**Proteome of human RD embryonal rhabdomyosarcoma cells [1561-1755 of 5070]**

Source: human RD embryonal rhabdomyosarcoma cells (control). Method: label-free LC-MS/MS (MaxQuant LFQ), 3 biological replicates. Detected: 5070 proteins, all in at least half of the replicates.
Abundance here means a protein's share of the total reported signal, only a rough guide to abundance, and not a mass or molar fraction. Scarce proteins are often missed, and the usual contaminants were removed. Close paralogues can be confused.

| Rank | Gene | Protein | Share (ppm) |
| --- | --- | --- | --- |
| 1561 | POMK | Protein O-mannose kinase | 83 |
| 1562 | COL6A1 | Collagen alpha-1(VI) chain | 83 |
| 1563 | DDX42 | ATP-dependent RNA helicase DDX42 | 83 |
| 1564 | PACSIN2 | Protein kinase C and casein kinase substrate in neurons protein 2 | 83 |
| 1565 | NANS | N-acetylneuraminate-9-phosphate synthase | 82 |
| 1566 | UBR4 | E3 ubiquitin-protein ligase UBR4 | 82 |
| 1567 | THBS3 | Thrombospondin-3 | 82 |
| 1568 | PRPF3 | U4/U6 small nuclear ribonucleoprotein Prp3 | 82 |
| 1569 | SH3BGRL3 | SH3 domain-binding glutamic acid-rich-like protein 3 | 82 |
| 1570 | MICOS10 | MICOS complex subunit MIC10 | 82 |
| 1571 | UBE2M | NEDD8-conjugating enzyme Ubc12 | 82 |
| 1572 | UBQLN4 | Ubiquilin-4 | 82 |
| 1573 | WDR3 | WD repeat-containing protein 3 | 81 |
| 1574 | ZNF22 | Zinc finger protein 22 | 81 |
| 1575 | DCXR | L-xylulose reductase | 81 |
| 1576 | THOC3 | THO complex subunit 3 | 81 |
| 1577 | CSNK2B | Casein kinase II subunit beta | 81 |
| 1578 | CTNNBL1 | Beta-catenin-like protein 1 | 81 |
| 1579 | TNKS1BP1 | 182 kDa tankyrase-1-binding protein | 81 |
| 1580 | PAFAH1B1 | Platelet-activating factor acetylhydrolase IB subunit beta | 81 |
| 1581 | PLPBP | Pyridoxal phosphate homeostasis protein | 81 |
| 1582 | YY1 | Transcriptional repressor protein YY1 | 81 |
| 1583 | MRPS25 | Small ribosomal subunit protein mS25 | 80 |
| 1584 | SLC67A1 | Solute carrier family 67 member A1 | 80 |
| 1585 | TCEA1 | Transcription elongation factor A protein 1 | 80 |
| 1586 | MTDH | Protein LYRIC | 80 |
| 1587 | TMX2 | Thioredoxin-related transmembrane protein 2 | 80 |
| 1588 | GADD45GIP1 | Large ribosomal subunit protein mL64 | 80 |
| 1589 | NRDC | Nardilysin | 80 |
| 1590 | ATP5ME | ATP synthase F(0) complex subunit e, mitochondrial | 80 |
| 1591 | CPD | Carboxypeptidase D | 80 |
| 1592 | NNMT | Nicotinamide N-methyltransferase | 80 |
| 1593 | AP1G1 | AP-1 complex subunit gamma-1 | 79 |
| 1594 | TTLL12 | Tubulin--tyrosine ligase-like protein 12 | 79 |
| 1595 | DNAJC8 | DnaJ homolog subfamily C member 8 | 79 |
| 1596 | TXLNA | Alpha-taxilin | 79 |
| 1597 | FHL1 | Four and a half LIM domains protein 1 | 79 |
| 1598 | GSS | Glutathione synthetase | 79 |
| 1599 | GEMIN5 | Gem-associated protein 5 | 79 |
| 1600 | POLR1E | DNA-directed RNA polymerase I subunit RPA49 | 79 |
| 1601 | NPC2 | NPC intracellular cholesterol transporter 2 | 79 |
| 1602 | CBR1 | Carbonyl reductase [NADPH] 1 | 79 |
| 1603 | CIRBP | Cold-inducible RNA-binding protein | 79 |
| 1604 | TRRAP | Transformation/transcription domain-associated protein | 79 |
| 1605 | ZC3H18 | Zinc finger CCCH domain-containing protein 18 | 79 |
| 1606 | SLC2A1 | Solute carrier family 2, facilitated glucose transporter member 1 | 79 |
| 1607 | MRPS15 | Small ribosomal subunit protein uS15m | 78 |
| 1608 | VPS28 | Vacuolar protein sorting-associated protein 28 homolog | 78 |
| 1609 | PRKACA | cAMP-dependent protein kinase catalytic subunit alpha | 78 |
| 1610 | AIMP2 | Aminoacyl tRNA synthase complex-interacting multifunctional protein 2 | 78 |
| 1611 | TMED4 | Transmembrane emp24 domain-containing protein 4 | 78 |
| 1612 | MRPS5 | Small ribosomal subunit protein uS5m | 78 |
| 1613 | TSPAN3 | Tetraspanin-3 | 78 |
| 1614 | SRSF5 | Serine/arginine-rich splicing factor 5 | 78 |
| 1615 | HARS1 | Histidine--tRNA ligase, cytoplasmic | 78 |
| 1616 | TIMM23/TIMM23B | Mitochondrial import inner membrane translocase subunit Tim23 | 78 |
| 1617 | MRPS18B | Small ribosomal subunit protein mS40 | 78 |
| 1618 | GRWD1 | Glutamate-rich WD repeat-containing protein 1 | 77 |
| 1619 | NLN | Neurolysin, mitochondrial | 77 |
| 1620 | TMEM97 | Sigma intracellular receptor 2 | 77 |
| 1621 | TXNDC17 | Thioredoxin domain-containing protein 17 | 77 |
| 1622 | MRPL9 | Large ribosomal subunit protein bL9m | 77 |
| 1623 | NDUFA4 | Cytochrome c oxidase subunit NDUFA4 | 77 |
| 1624 | OTUB1 | Ubiquitin thioesterase OTUB1 | 77 |
| 1625 | ACOT9 | Acyl-coenzyme A thioesterase 9, mitochondrial | 77 |
| 1626 | OSTC | Oligosaccharyltransferase complex subunit OSTC | 77 |
| 1627 | DDX49 | Probable ATP-dependent RNA helicase DDX49 | 77 |
| 1628 | USP15 | Ubiquitin carboxyl-terminal hydrolase 15 | 77 |
| 1629 | MVP | Major vault protein | 76 |
| 1630 | PFN2 | Profilin-2 | 76 |
| 1631 | GPX1 | Glutathione peroxidase 1 | 76 |
| 1632 | PWP2 | Periodic tryptophan protein 2 homolog | 76 |
| 1633 | SLC1A5 | Neutral amino acid transporter B(0) | 76 |
| 1634 | EIF4E | Eukaryotic translation initiation factor 4E | 76 |
| 1635 | HAT1 | Histone acetyltransferase type B catalytic subunit | 76 |
| 1636 | PGM1 | Phosphoglucomutase-1 | 76 |
| 1637 | ZNF384 | Zinc finger protein 384 | 75 |
| 1638 | ADSL | Adenylosuccinate lyase | 75 |
| 1639 | TRUB1 | Pseudouridylate synthase TRUB1 | 75 |
| 1640 | POLR1B | DNA-directed RNA polymerase I subunit RPA2 | 75 |
| 1641 | GRB2 | Growth factor receptor-bound protein 2 | 75 |
| 1642 | IFIT2 | Interferon-induced protein with tetratricopeptide repeats 2 | 75 |
| 1643 | SNRPC | U1 small nuclear ribonucleoprotein C | 75 |
| 1644 | NFXL1 | NF-X1-type zinc finger protein NFXL1 | 75 |
| 1645 | MAP1A | Microtubule-associated protein 1A | 75 |
| 1646 | HECTD1 | E3 ubiquitin-protein ligase HECTD1 | 75 |
| 1647 | PDS5A | Sister chromatid cohesion protein PDS5 homolog A | 75 |
| 1648 | ECE1 | Endothelin-converting enzyme 1 | 75 |
| 1649 | DST | Dystonin | 75 |
| 1650 | RPA2 | Replication protein A 32 kDa subunit | 75 |
| 1651 | FLII | Protein flightless-1 homolog | 75 |
| 1652 | MRC2 | C-type mannose receptor 2 | 74 |
| 1653 | CMPK1 | UMP-CMP kinase | 74 |
| 1654 | MACROD1 | ADP-ribose glycohydrolase MACROD1 | 74 |
| 1655 | SLC2A3/SLC2A14 | Solute carrier family 2, facilitated glucose transporter member 3 | 74 |
| 1656 | GBA1 | Lysosomal acid glucosylceramidase | 74 |
| 1657 | CCAR1 | Cell division cycle and apoptosis regulator protein 1 | 74 |
| 1658 | PDS5B | Sister chromatid cohesion protein PDS5 homolog B | 74 |
| 1659 | NAPA | Alpha-soluble NSF attachment protein | 74 |
| 1660 | ESF1 | ESF1 homolog | 73 |
| 1661 | TIMM8A | Mitochondrial import inner membrane translocase subunit Tim8 A | 73 |
| 1662 | CPT2 | Carnitine O-palmitoyltransferase 2, mitochondrial | 73 |
| 1663 | DIAPH1 | Protein diaphanous homolog 1 | 73 |
| 1664 | NFS1 | Cysteine desulfurase | 73 |
| 1665 | HIBADH | 3-hydroxyisobutyrate dehydrogenase, mitochondrial | 73 |
| 1666 | AQR | RNA helicase aquarius | 73 |
| 1667 | ACOX1 | Peroxisomal acyl-coenzyme A oxidase 1 | 73 |
| 1668 | FIP1L1 | Pre-mRNA 3'-end-processing factor FIP1 | 73 |
| 1669 | NDC1 | Nucleoporin NDC1 | 73 |
| 1670 | GTF3C5 | General transcription factor 3C polypeptide 5 | 73 |
| 1671 | MRPL41 | Large ribosomal subunit protein mL41 | 73 |
| 1672 | ATXN10 | Ataxin-10 | 73 |
| 1673 | MT-CO2 | Cytochrome c oxidase subunit 2 | 73 |
| 1674 | NPLOC4 | Nuclear protein localization protein 4 homolog | 73 |
| 1675 | MRPL14 | Large ribosomal subunit protein uL14m | 73 |
| 1676 | WDR75 | WD repeat-containing protein 75 | 73 |
| 1677 | THOP1 | Thimet oligopeptidase | 72 |
| 1678 | CASK | Peripheral plasma membrane protein CASK | 72 |
| 1679 | LIG3 | DNA ligase 3 | 72 |
| 1680 | WTAP | Pre-mRNA-splicing regulator WTAP | 72 |
| 1681 | MBD3 | Methyl-CpG-binding domain protein 3 | 72 |
| 1682 | TPX2 | Targeting protein for Xklp2 | 72 |
| 1683 | DUT | Deoxyuridine 5'-triphosphate nucleotidohydrolase, mitochondrial | 72 |
| 1684 | AHCTF1 | Protein ELYS | 72 |
| 1685 | SLTM | SAFB-like transcription modulator | 72 |
| 1686 | AARS2 | Alanine--tRNA ligase, mitochondrial | 72 |
| 1687 | FLOT2 | Flotillin-2 | 72 |
| 1688 | SUPV3L1 | ATP-dependent RNA helicase SUPV3L1, mitochondrial | 72 |
| 1689 | YME1L1 | ATP-dependent zinc metalloprotease YME1L1 | 72 |
| 1690 | KLC1 | Kinesin light chain 1 | 72 |
| 1691 | RBM15 | RNA-binding protein 15 | 72 |
| 1692 | RFC4 | Replication factor C subunit 4 | 72 |
| 1693 | GGH | Gamma-glutamyl hydrolase | 72 |
| 1694 | IDE | Insulin-degrading enzyme | 72 |
| 1695 | NUCKS1 | Nuclear ubiquitous casein and cyclin-dependent kinase substrate 1 | 72 |
| 1696 | EHMT2 | Histone-lysine N-methyltransferase EHMT2 | 72 |
| 1697 | ROMO1 | Reactive oxygen species modulator 1 | 72 |
| 1698 | AHCYL1 | S-adenosylhomocysteine hydrolase-like protein 1 | 72 |
| 1699 | SIL1 | Nucleotide exchange factor SIL1 | 71 |
| 1700 | ITGA6 | Integrin alpha-6 | 71 |
| 1701 | NCAPG | Condensin complex subunit 3 | 71 |
| 1702 | MESD | LRP chaperone MESD | 71 |
| 1703 | WDR82 | WD repeat-containing protein 82 | 71 |
| 1704 | NOP16 | Nucleolar protein 16 | 71 |
| 1705 | NDUFS6 | NADH dehydrogenase [ubiquinone] iron-sulfur protein 6, mitochondrial | 71 |
| 1706 | TIMM9 | Mitochondrial import inner membrane translocase subunit Tim9 | 71 |
| 1707 | STAT3 | Signal transducer and activator of transcription 3 | 71 |
| 1708 | ZBTB8OS | Protein archease | 70 |
| 1709 | CORO7 | Coronin-7 | 70 |
| 1710 | C1QBP | Complement component 1 Q subcomponent-binding protein, mitochondrial | 70 |
| 1711 | CARS1 | Cysteine--tRNA ligase, cytoplasmic | 70 |
| 1712 | PDHX | Pyruvate dehydrogenase protein X component, mitochondrial | 70 |
| 1713 | ETHE1 | Persulfide dioxygenase ETHE1, mitochondrial | 70 |
| 1714 | NDUFAF3 | NADH dehydrogenase [ubiquinone] 1 alpha subcomplex assembly factor 3 | 70 |
| 1715 | L2HGDH | L-2-hydroxyglutarate dehydrogenase, mitochondrial | 70 |
| 1716 | EIF2A | Eukaryotic translation initiation factor 2A | 70 |
| 1717 | LMO7 | LIM domain only protein 7 | 70 |
| 1718 | GNG2 | Guanine nucleotide-binding protein G(I)/G(S)/G(O) subunit gamma-2 | 70 |
| 1719 | NIF3L1 | NIF3-like protein 1 | 70 |
| 1720 | PWP1 | Periodic tryptophan protein 1 homolog | 70 |
| 1721 | GPX7 | Glutathione peroxidase 7 | 70 |
| 1722 | SIN3A | Paired amphipathic helix protein Sin3a | 70 |
| 1723 | NUP88 | Nuclear pore complex protein Nup88 | 69 |
| 1724 | RMDN1 | Regulator of microtubule dynamics protein 1 | 69 |
| 1725 | VASP | Vasodilator-stimulated phosphoprotein | 69 |
| 1726 | NUP62 | Nuclear pore glycoprotein p62 | 69 |
| 1727 | MPHOSPH10 | U3 small nucleolar ribonucleoprotein protein MPP10 | 69 |
| 1728 | WDR33 | pre-mRNA 3' end processing protein WDR33 | 69 |
| 1729 | TM9SF2 | Transmembrane 9 superfamily member 2 | 69 |
| 1730 | NUP54 | Nucleoporin p54 | 69 |
| 1731 | NOP53 | Ribosome biogenesis protein NOP53 | 68 |
| 1732 | S100A2 | Protein S100-A2 | 68 |
| 1733 | COQ6 | Ubiquinone biosynthesis monooxygenase COQ6, mitochondrial | 68 |
| 1734 | TNFRSF8 | Tumor necrosis factor receptor superfamily member 8 | 68 |
| 1735 | DPY30 | Protein dpy-30 homolog | 68 |
| 1736 | YTHDF2 | YTH domain-containing family protein 2 | 68 |
| 1737 | RBM12 | RNA-binding protein 12 | 68 |
| 1738 | RAB35 | Ras-related protein Rab-35 | 68 |
| 1739 | ABCB7 | Iron-sulfur clusters transporter ABCB7, mitochondrial | 68 |
| 1740 | GOLGB1 | Golgin subfamily B member 1 | 68 |
| 1741 | MAK16 | Protein MAK16 homolog | 68 |
| 1742 | GNA11 | Guanine nucleotide-binding protein subunit alpha-11 | 68 |
| 1743 | PHF6 | PHD finger protein 6 | 68 |
| 1744 | CISD2 | CDGSH iron-sulfur domain-containing protein 2 | 68 |
| 1745 | SSR1 | Translocon-associated protein subunit alpha | 68 |
| 1746 | SYAP1 | Synapse-associated protein 1 | 68 |
| 1747 | MTX1 | Metaxin-1 | 68 |
| 1748 | TSR1 | Pre-rRNA-processing protein TSR1 homolog | 67 |
| 1749 | CARM1 | Histone-arginine methyltransferase CARM1 | 67 |
| 1750 | RTTN | Rotatin | 67 |
| 1751 | ZW10 | Centromere/kinetochore protein zw10 homolog | 67 |
| 1752 | BAG2 | BAG family molecular chaperone regulator 2 | 67 |
| 1753 | CUL4B | Cullin-4B | 67 |
| 1754 | TPPP3 | Tubulin polymerization-promoting protein family member 3 | 67 |
| 1755 | NUDT19 | Acyl-coenzyme A diphosphatase NUDT19 | 67 |